**I79_007392 ATP synthase subunit alpha, mitochondrial, Cricetulus griseus**

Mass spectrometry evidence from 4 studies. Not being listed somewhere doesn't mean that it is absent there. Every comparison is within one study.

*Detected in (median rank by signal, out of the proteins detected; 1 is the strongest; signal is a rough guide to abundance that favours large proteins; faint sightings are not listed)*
* CHO-K1GS cells	rank 120 of 4700 (1 study)
* CHO-K1 cells	rank 440 of 4400 (3 studies, 230 to 700)

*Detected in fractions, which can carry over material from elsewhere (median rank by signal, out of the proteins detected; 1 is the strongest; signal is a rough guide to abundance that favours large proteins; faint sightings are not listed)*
* CHO cells, subcellular fractions pooled	rank 190 of 4600 (1 study)